# 5-Guanidino-2-oxopentanoic acid

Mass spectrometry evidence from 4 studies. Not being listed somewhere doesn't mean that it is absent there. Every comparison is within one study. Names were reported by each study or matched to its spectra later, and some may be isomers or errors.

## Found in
- larva (Danio rerio)  1 study
- fibroblasts (Homo sapiens)  1 study
- skeletal muscle (Mus musculus)  1 study
- soft tissue sarcoma (Mus musculus)  1 study
- liver (Mus musculus)  1 study

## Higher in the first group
- cultured human fibroblasts from patients | 5 days low serum vs standard culture, patient fibroblasts | 1.7× (n=7)
- cultured human fibroblasts from patients | 5 days low serum vs standard culture, control fibroblasts | 1.8× (n=7)

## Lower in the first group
- liver of adult 129 background mice on standard chow | Sirt5 knockout vs wild type | 1.6× (n=8)